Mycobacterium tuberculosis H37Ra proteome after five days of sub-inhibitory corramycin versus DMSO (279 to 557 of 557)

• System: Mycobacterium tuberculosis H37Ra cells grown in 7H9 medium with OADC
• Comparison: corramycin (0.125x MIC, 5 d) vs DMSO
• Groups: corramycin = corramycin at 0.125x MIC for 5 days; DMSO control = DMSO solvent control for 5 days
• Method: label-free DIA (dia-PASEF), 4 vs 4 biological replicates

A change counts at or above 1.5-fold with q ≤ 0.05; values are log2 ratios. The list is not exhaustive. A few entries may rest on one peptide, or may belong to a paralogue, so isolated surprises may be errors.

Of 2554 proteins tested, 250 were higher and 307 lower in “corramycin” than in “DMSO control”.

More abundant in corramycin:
Chorismate pyruvate-lyase (Rv2949c): +0.8, q=3e-05; PGL/p-HBAD biosynthesis rhamnosyltransferase (Rv2962c): +0.8, q=9e-06; Homoserine dehydrogenase (hom): +0.8, q=3e-06; ECF RNA polymerase sigma factor SigH (sigH): +0.8, q=1e-06; p-hydroxybenzoic acid--AMP ligase FadD22 (fadD22): +0.8, q=8e-06; Carboxylic acid reductase (car): +0.8, q=8e-06; Broad-specificity linear acyl-CoA dehydrogenase FadE5 (fadE5): +0.8, q=7e-06; Probable multifunctional mycocerosic acid synthase membrane-associated Mas (mas): +0.8, q=3e-06; Conserved protein (Rv3463): +0.8, q=4e-06; Probable exodeoxyribonuclease III protein XthA (Exonuclease III) (EXO III) (AP endonuclease VI) (xthA): +0.8, q=2e-07; NADH-quinone oxidoreductase subunit M (nuoM): +0.8, q=0.001; Putative inactive phenolphthiocerol synthesis polyketide synthase type I Pks1 (pks1): +0.8, q=0.0003; Replicative DNA helicase DnaB (dnaB): +0.8, q=0.02; Probable conserved transmembrane protein (Rv0226c): +0.8, q=0.001.
Possible integral membrane protein (Rv1779c): +0.8, q=6e-05; Serine--tRNA ligase (serS): +0.8, q=0.0002; Protein translocase subunit SecE (secE): +0.8, q=2e-05; Protein translocase subunit SecD (secD): +0.8, q=0.0007; Rhamnosyl O-methyltransferase (Rv2959c): +0.8, q=6e-05; Pyridoxal 5'-phosphate synthase subunit PdxT (pdxT): +0.8, q=0.0003; tRNA(Ile)-lysidine synthase (tilS): +0.8, q=0.0008; Anti-sigma factor RshA (rshA): +0.7, q=5e-07; Putative quercetin 2,3-dioxygenase Rv0181c (Rv0181c): +0.7, q=0.001; Uncharacterized PPE family protein PPE19 (PPE19): +0.7, q=0.01; SseB domain-containing protein (Rv0610c): +0.7, q=0.01; Probable conserved transmembrane protein (Rv2732c): +0.7, q=2e-05; Probable integral membrane protein (Rv3481c): +0.7, q=0.007; DNA 3'-5' helicase XPB (XPB): +0.7, q=5e-07.
TVP38/TMEM64 family membrane protein Rv0625c (Rv0625c): +0.7, q=0.01; Probable conserved ATP-binding protein ABC transporter (Rv3197): +0.7, q=1e-05; Probable lipoprotein aminopeptidase LpqL (lpqL): +0.7, q=5e-05; Ribonucleoside-diphosphate reductase subunit alpha (nrdE): +0.7, q=2e-06; DUF1802 family protein (Rv2825c): +0.7, q=0.002; Conserved protein (Rv3698): +0.7, q=0.0004; ESX-1 secretion system protein EccD1 (eccD1): +0.7, q=2e-05; Transcriptional repressor NrdR (nrdR): +0.7, q=5e-07; Putative envelope-preserving system protein Rv2743c (Rv2743c): +0.7, q=3e-05; Vegetative cell wall protein (Rv0029): +0.7, q=8e-05; ESAT-6-like protein EsxB (esxB): +0.7, q=3e-05; Uncharacterized protein Rv2091c (Rv2091c): +0.7, q=5e-05; Signal peptidase I (lepB): +0.7, q=0.0002; Putative cardiolipin synthase (pgsA2): +0.7, q=0.002.
Protein translocase subunit SecY (secY): +0.7, q=3e-06; Thiol peroxidase (tpx): +0.7, q=0.04; NAD(P) transhydrogenase subunit beta (pntB): +0.7, q=5e-07; Uncharacterized protein Rv0010c (Rv0010c): +0.7, q=0.0008; Acyl-CoA dehydrogenase IpdE1 (ipdE1): +0.7, q=0.002; Demethylmenaquinone methyltransferase (menG): +0.7, q=5e-05; Probable sensor histidine kinase TcrY (tcrY): +0.7, q=6e-05; Hydroxylase (Rv3094c): +0.7, q=5e-06; Thioredoxin (trxB1): +0.7, q=0.003; Probable O-antigen/lipopolysaccharide transport ATP-binding protein ABC transporter RfbE (rfbE): +0.7, q=2e-06; Glucose-6-phosphate 1-dehydrogenase 1 (zwf1): +0.7, q=0.0002; Possible conserved transmembrane protein (Rv3104c): +0.7, q=2e-06; Sensor-like histidine kinase SenX3 (senX3): +0.7, q=6e-05; Probable CDP-diacylglycerol pyrophosphatase (cdh): +0.7, q=0.002.
Probable conserved membrane protein (Rv2609c): +0.7, q=3e-05; Probable sulfate-binding lipoprotein SubI (subI): +0.7, q=0.0007; Uncharacterized glycosyltransferase Rv1514c (Rv1514c): +0.7, q=0.0002; Probable unidentified antibiotic-transport integral membrane ABC transporter (Rv1456c): +0.7, q=0.005; Probable NADPH dependent 2,4-dienoyl-CoA reductase FadH (2,4-dienoyl coenzyme A reductase) (4-enoyl-CoA reductase) (fadH): +0.7, q=6e-05; D-alanine--D-alanine ligase (ddl): +0.7, q=0.0002; Uncharacterized protein Rv1342c (Rv1342c): +0.7, q=0.04; Possible conserved membrane protein (Rv0538): +0.7, q=7e-05; Possible transmembrane cation transporter (Rv3200c): +0.7, q=2e-05; Possible conserved transmembrane protein (Rv0200): +0.7, q=0.002; Thioredoxin reductase (trxB): +0.7, q=6e-07; Conserved protein (Rv3718c): +0.7, q=3e-06; Probable oxidoreductase EphD (ephD): +0.7, q=1e-06; Possible conserved membrane protein (Rv3695): +0.7, q=6e-05.
Probable arabinosyltransferase B (embB): +0.7, q=2e-06; Probable lipase LipD (lipD): +0.7, q=2e-06; Sulfate/thiosulfate import ATP-binding protein CysA (cysA): +0.7, q=3e-05; Protein translocase subunit SecF (secF): +0.7, q=4e-06; Galactofuranosyltransferase GlfT1 (glfT1): +0.7, q=0.0002; Uncharacterized protein Rv2742A (Rv2742A): +0.6, q=0.0005; Putative ligase Rv1013 (pks16): +0.6, q=4e-05; Probable enoyl-CoA hydratase EchA10 (Enoyl hydrase) (Unsaturated acyl-CoA hydratase) (Crotonase) (echA10): +0.6, q=0.002; Monoacylglycerol lipase (Rv0183): +0.6, q=2e-05; Probable transmembrane alkane 1-monooxygenase AlkB (Alkane 1-hydroxylase) (Lauric acid omega-hydroxylase) (Omega-hydroxylase) (Fatty acid omega-hydroxylase) (Alkane hydroxylase-rubredoxin) (alkB): +0.6, q=0.0005; Probable acyl-CoA dehydrogenase FadE23 (fadE23): +0.6, q=1e-06; Heme uptake protein MmpL11 (mmpL11): +0.6, q=0.001; Probable conserved integral membrane protein (Rv3092c): +0.6, q=7e-05; Protein Rv2184c (Rv2184c): +0.6, q=0.003.
Uncharacterized ABC transporter ATP-binding protein Rv0986 (Rv0986): +0.6, q=0.0007; HTH tetR-type domain-containing protein (Rv0775): +0.6, q=0.004; Putative lipoprotein LprD (lprD): +0.6, q=0.004; Polyprenol-phosphate-mannose--protein mannosyltransferase (pmt): +0.6, q=2e-05; Conserved protein (Rv1100): +0.6, q=0.008; Uncharacterized HTH-type transcriptional regulator Rv0472c (Rv0472c): +0.6, q=8e-05; Probable acyl-CoA dehydrogenase FadE9 (fadE9): +0.6, q=0.003; S-adenosylmethionine-dependent methyltransferase Rv2258c (Rv2258c): +0.6, q=0.0002; Uncharacterized protein Rv1546 (Rv1546): +0.6, q=0.004; ESX-1 secretion system ATPase EccB1 (eccB1): +0.6, q=2e-05; Probable lipase/esterase LipG (lipG): +0.6, q=0.001; Uncharacterized Na(+)/H(+) exchanger Rv2287 (Rv2287): +0.6, q=0.0007; Phenolphthiocerol/phthiocerol polyketide synthase subunit B (ppsB): +0.6, q=4e-05; Neutral ceramidase (Rv0669c): +0.6, q=2e-05.
DNA polymerase III subunit gamma/tau (dnaX): +0.6, q=1e-06; Ribosomal RNA small subunit methyltransferase E (rsmE): +0.6, q=0.001; Conserved protein (Rv1209): +0.6, q=0.0004; Large ribosomal subunit protein uL16 (rplP): +0.6, q=4e-05; 3-methyl-2-oxobutanoate hydroxymethyltransferase (panB): +0.6, q=0.008; Probable acyl-CoA dehydrogenase FadE32 (fadE32): +0.6, q=0.0003; Putative glutaredoxin Rv3198A (Rv3198A): +0.6, q=0.002.

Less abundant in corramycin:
Secreted protein (Rv3572): -1.0, q=4e-05; Antitoxin VapB32 (vapB32): -1.0, q=0.0001; Conserved protein (Rv1977): -1.0, q=8e-06; Antitoxin MazE3 (mazE3): -1.0, q=0.003; ECF RNA polymerase sigma factor SigE (sigE): -0.9, q=0.0009; Polyketide synthase-like Pks10 (pks10): -0.9, q=8e-06; Conserved protein (Rv3237c): -0.9, q=5e-06; Probable arylsulfatase AtsB (Aryl-sulfate sulphohydrolase) (Sulfatase) (atsB): -0.9, q=7e-05; Acetyl hydrolase MbtJ (mbtJ): -0.9, q=0.0001; Putative diacyglycerol O-acyltransferase Rv1425 (Rv1425): -0.9, q=2e-07; Probable methanol dehydrogenase transcriptional regulatory protein MoxR3 (moxR3): -0.9, q=0.0001; Phospholipase C B (plcB): -0.9, q=0.0002.
Conserved protein (Rv0854): -0.9, q=4e-08; Possible multi-functional enzyme with acyl-CoA-reductase activity AcrA1 (acrA1): -0.9, q=3e-06; Malonyl CoA-acyl carrier protein transacylase (fabD): -0.9, q=0.0006; Antitoxin VapB30 (vapB30): -0.9, q=0.0004; Phosphate ABC transporter substrate-binding protein (Rv1680): -0.9, q=1e-05; Homoserine O-acetyltransferase (metXA): -0.9, q=0.002; Probable tRNA-dihydrouridine synthase (dus): -0.9, q=0.0002; Putative antitoxin VapB10 (vapB10): -0.9, q=1e-06; Conserved protein (Rv0530A): -0.9, q=0.0001; Probable transcriptional regulatory protein (Probably TetR/AcrR-family) (Rv0232): -0.9, q=2e-05; Universal stress protein Rv2026c (Rv2026c): -0.9, q=0.0005; Probable conserved transmembrane protein (Rv0713): -0.9, q=0.0003.
Possible fatty-acid-CoA ligase FadD16 (Fatty-acid-CoA synthetase) (Fatty-acid-CoA synthase) (fadD16): -0.9, q=0.002; Protein PhoH2 (phoH2): -0.9, q=1e-05; N-acetylmuramoyl-L-alanine amidase domain-containing protein (Rv3594): -0.9, q=0.003; Uncharacterized protein Rv0738 (Rv0738): -0.9, q=2e-06; Probable polyketide synthase Pks17 (pks17): -0.9, q=0.0002; HTH-type transcriptional regulator VirS (virS): -0.9, q=0.002; Immunogenic protein MPT63 (mpt63): -0.9, q=0.0002; Acyl-CoA dehydrogenase FadE26 (fadE26): -0.9, q=0.005; 1-acylglycerol-3-phosphate O-acyltransferase (Rv2182c): -0.9, q=3e-05; Protein Rv3753c (Rv3753c): -0.9, q=5e-07; Phospholipase Culp4 (cut4): -0.9, q=0.003; Amidohydro-rel domain-containing protein (Rv1879): -0.9, q=8e-06.
Possible acyl-CoA dehydrogenase FadE16 (fadE16): -0.8, q=4e-05; Conserved protein (Rv0163): -0.8, q=0.004; Possible D-3-phosphoglycerate dehydrogenase SerA2 (Phosphoglycerate dehydrogenase) (PGDH) (serA2): -0.8, q=0.0005; Probable endopeptidase Rv2190c (Rv2190c): -0.8, q=0.001; Uncharacterized protein Rv2575 (Rv2575): -0.8, q=4e-05; Uncharacterized protein Rv1829 (Rv1829): -0.8, q=9e-07; Possible monooxygenase (Rv3618): -0.8, q=0.002; 6-phosphogluconate dehydrogenase, decarboxylating (gnd1): -0.8, q=0.0003; Methyl-branched alkylpyrone synthesis polyketide synthase-like Pks11 (pks11): -0.8, q=5e-05; Conserved protein (Rv0801): -0.8, q=4e-05; Conserved protein (Rv3705c): -0.8, q=9e-05; Non-homologous end joining protein Ku (mku): -0.8, q=0.0001.
Uncharacterized protein Rv0250c (Rv0250c): -0.8, q=2e-05; Putative cytochrome P450 136 (cyp136): -0.8, q=0.0004; Probable biotin sulfoxide reductase BisC (BDS reductase) (BSO reductase) (bisC): -0.8, q=3e-05; Transcriptional regulator Rv3488 (Rv3488): -0.8, q=0.0008; Possible hydrolase (Rv3677c): -0.8, q=0.0001; Uncharacterized HIT-like protein Rv0759c (Rv0759c): -0.8, q=0.0007; Nucleoid-associated protein EspR (espR): -0.8, q=9e-07; Putative diacylated glycolipid transporter LprF (lprF): -0.8, q=0.0002; Glutamate--cysteine ligase EgtA (egtA): -0.8, q=0.0003; Probable zinc-type alcohol dehydrogenase (E subunit) AdhE1 (adhE1): -0.8, q=0.0003; Uncharacterized protein Rv2011c (Rv2011c): -0.8, q=0.007; Probable enoyl-CoA hydratase EchA5 (Enoyl hydrase) (Unsaturated acyl-CoA hydratase) (Crotonase) (echA5): -0.8, q=1e-06.
Double hotdog hydratase (Rv0216): -0.8, q=0.0008; Isoniazid-induced protein IniA (iniA): -0.8, q=6e-08; Serine hydroxymethyltransferase 2 (glyA2): -0.8, q=0.0001; Putative aminoglycoside phosphotransferase (Rv3168): -0.8, q=2e-05; Conserved alanine and arginine rich protein (Rv2731): -0.8, q=3e-07; Putative cytochrome P450 132 (cyp132): -0.8, q=0.002; Possible transmembrane protein (Rv0426c): -0.8, q=3e-05; Antitoxin VapB (Rv2375): -0.8, q=3e-05; Protein Rv0786c (Rv0786c): -0.8, q=2e-05; Glycerol-3-phosphate acyltransferase (plsB): -0.8, q=2e-06; Probable transcriptional regulatory protein (Probably LuxR/UhpA-family) (Rv0386): -0.8, q=5e-06; Copper-sensing transcriptional repressor CsoR (csoR): -0.8, q=0.002.
3-oxo-4,17-pregnadiene-20-carboxyl-CoA hydratase alpha subunit (chsH2): -0.8, q=0.0004; Conserved protein (Rv0825c): -0.8, q=5e-05; 1-deoxy-D-xylulose-5-phosphate synthase (dxs): -0.8, q=5e-07; RNA polymerase-binding transcription factor CarD (carD): -0.8, q=3e-05; Probable cation-transporting ATPase F (ctpF): -0.7, q=0.009; HTH-type transcriptional repressor SmtB (smtB): -0.7, q=0.0005; Uncharacterized protein Rv1954A (Rv1954A): -0.7, q=0.007; Phenyloxazoline synthase MbtB (mbtB): -0.7, q=4e-05; Epimerase domain-containing protein (Rv1868): -0.7, q=0.0006; Tuberculosinyl adenosine transferase (Rv3378c): -0.7, q=0.01; Uncharacterized protein Rv0313 (Rv0313): -0.7, q=0.0005; Nicotinate phosphoribosyltransferase pncB2 (pncB2): -0.7, q=5e-05.
Small ribosomal subunit protein bS18B (rpsR2): -0.7, q=0.006; Probable polyketide synthase Pks7 (pks7): -0.7, q=8e-06; Antitoxin VapB43 (vapB43): -0.7, q=0.0002; Trehalase (Rv2402): -0.7, q=2e-06; Serine/threonine-protein kinase PknK (pknK): -0.7, q=7e-05; SCP_3 domain-containing protein (Rv0807): -0.7, q=0.0005; Probable membrane protein (Rv2799): -0.7, q=0.003; Probable diacyglycerol O-acyltransferase tgs2 (tgs2): -0.7, q=2e-06; Probable polyketide synthase Pks9 (pks9): -0.7, q=0.0002; Esterase LipQ (lipQ): -0.7, q=0.01; Possible transcriptional regulatory protein (Possibly TetR/AcrR-family) (Rv0328): -0.7, q=0.0001; Protein Rv1269c (Rv1269c): -0.7, q=0.002.
Probable O-acetylhomoserine sulfhydrylase MetC (Homocysteine synthase) (O-acetylhomoserine (Thiol)-lyase) (OAH sulfhydrylase) (O-acetyl-L-homoserine sulfhydrylase) (metC): -0.7, q=4e-06; Possible transcriptional regulatory protein (Probably TetR-family) (Rv3058c): -0.7, q=6e-05; Putative diacyglycerol O-acyltransferase Rv3480c (Rv3480c): -0.7, q=0.0002; Antitoxin VapB35 (vapB35): -0.7, q=0.002; Putative alcohol dehydrogenase D (adhD): -0.7, q=0.02; Amino-acid acetyltransferase (argA): -0.7, q=0.01; Epoxide hydrolase A (ephA): -0.7, q=0.0001; DUF2993 domain-containing protein (Rv3243c): -0.7, q=5e-05; Probable transposase fusion protein (Rv3327): -0.7, q=0.0009; Probable lipoprotein LpqX (lpqX): -0.7, q=0.01; Uncharacterized HTH-type transcriptional regulator Rv1830 (Rv1830): -0.7, q=0.002; Possible GDP-mannose 4,6-dehydratase Gca (GDP-D-mannose dehydratase) (gca): -0.7, q=0.007.
Conserved protein (Rv2548A): -0.7, q=4e-05; Probable O-methyltransferase Omt (omt): -0.7, q=0.0002; 4-hydroxy-3-methylbut-2-enyl diphosphate reductase 2 (ispH2): -0.7, q=0.001; Possible siderophore-binding protein (Rv3525c): -0.7, q=0.0005; N-acetylmuramoyl-L-alanine amidase Rv3717 (Rv3717): -0.7, q=0.005; Putative toxin HigB2 (higB2): -0.7, q=0.02; Probable alpha-glucosidase AglA (Maltase) (Glucoinvertase) (Glucosidosucrase) (Maltase-glucoamylase) (Lysosomal alpha-glucosidase) (Acid maltase) (aglA): -0.7, q=0.009; Mce-family protein Mce1B (mce1B): -0.7, q=2e-06; Antitoxin RelB (relB): -0.7, q=0.02; Conserved protein (Rv2315c): -0.7, q=0.004; Lipoprotein LpqH (lpqH): -0.7, q=0.006; Mycobacterial cidal antitoxin MbcA (mbcA): -0.7, q=0.0007.
Ribonuclease VapC10 (vapC10): -0.7, q=3e-05; Cell wall synthesis protein Wag31 (wag31): -0.7, q=3e-06; Uncharacterized protein Rv1501 (Rv1501): -0.7, q=2e-05; Conserved protein (Rv1211): -0.7, q=1e-06; Probable succinyl-CoA:3-ketoacid coenzyme A transferase subunit B (scoB): -0.7, q=3e-05; L-serine dehydratase (sdaA): -0.7, q=0.0002; Conserved hypothetical alanine rich protein (Rv2695): -0.7, q=0.0004; Possible conserved lipoprotein LpqP (lpqP): -0.7, q=0.003; Intracellular chorismate mutase (Rv0948c): -0.7, q=0.01; Putative fatty-acid--CoA ligase fadD11 (fadD11): -0.7, q=0.004; Uncharacterized protein Rv2597 (Rv2597): -0.7, q=0.006; 3-isopropylmalate dehydratase large subunit (leuC): -0.7, q=8e-06.
CRISPR system Cms protein Csm4 (csm4): -0.7, q=0.0009; Cyclase (Rv0857): -0.7, q=0.0005; Salicylate synthase (mbtI): -0.6, q=0.0004; PlsC domain-containing protein (plsC): -0.6, q=0.0007; Possible conserved exported protein (Rv0309): -0.6, q=0.0002; Probable helicase (Rv3649): -0.6, q=0.0007; ATP-dependent Clp protease ATP-binding subunit ClpX (clpX): -0.6, q=0.0002; Possible alkyldihydroxyacetonephosphate synthase AgpS (Alkyl-DHAP synthase) (Alkylglycerone-phosphate synthase) (agpS): -0.6, q=0.0001; Large ribosomal subunit protein uL29 (rpmC): -0.6, q=0.0001; Probable conserved membrane protein (Rv0012): -0.6, q=0.005; YtxH domain-containing protein (Rv2342): -0.6, q=0.003; Probable transmembrane protein (Rv2617c): -0.6, q=0.03.
Putative pterin-4-alpha-carbinolamine dehydratase (Rv1159A): -0.6, q=0.0004; Carboxylic ester hydrolase (lipT): -0.6, q=0.0002; 3-ketosteroid-9-alpha-monooxygenase, oxygenase component (kshA): -0.6, q=0.0003; ATP-dependent DNA ligase (Rv3730c): -0.6, q=0.001; Antitoxin MazE7 (mazE7): -0.6, q=0.002; Putative mycofactocin biosynthesis transcriptional regulator MftR (mftR): -0.6, q=0.003; DUF1707 domain-containing protein (Rv2862c): -0.6, q=0.0009; Probable conserved lipoprotein LppV (lppV): -0.6, q=0.0004; Phenyloxazoline synthase MbtB (mbtE): -0.6, q=2e-05; NADH-quinone oxidoreductase subunit I (nuoI): -0.6, q=5e-05; MDMPI_N domain-containing protein (Rv2036): -0.6, q=5e-05; 8-oxo-(d)GTP phosphatase (mutT1): -0.6, q=6e-06.
HTH-type transcriptional regulator LrpA (lrpA): -0.6, q=0.0004; Beta-lactamase (blaC): -0.6, q=0.005; Isoniazid-induced protein IniC (iniC): -0.6, q=2e-06; 3-methyl-2-oxobutanoate dehydrogenase subunit alpha (bkdA): -0.6, q=0.0005; Uncharacterized protein Rv2658c (Rv2658c): -0.6, q=0.002; Phospholipase C A (plcA): -0.6, q=0.001; Ribonuclease VapC44 (vapC44): -0.6, q=0.01; Possible arylsulfatase AtsA (Aryl-sulfate sulphohydrolase) (Arylsulphatase) (atsA): -0.6, q=0.0003; Possible lipid carrier protein or keto acyl-CoA thiolase (Rv0914c): -0.6, q=6e-05; HTH-type transcriptional regulator Rv2324 (Rv2324): -0.6, q=0.0002; 3-isopropylmalate dehydratase small subunit (leuD): -0.6, q=2e-05; Phenyloxazoline synthase MbtB (mbtF): -0.6, q=0.0006.
Conserved protein (Rv1084): -0.6, q=7e-06; Bacterioferritin BfrB (bfrB): -0.6, q=1e-05; Steroid C26-monooxygenase (cyp125): -0.6, q=0.0001; Probable 'component linked with the assembly of cytochrome' transport transmembrane ATP-binding protein ABC transporter CydD (cydD): -0.6, q=3e-05; Sec-independent protein translocase protein TatB (tatB): -0.6, q=0.005; Uncharacterized HTH-type transcriptional regulator Rv0681 (Rv0681): -0.6, q=0.0001.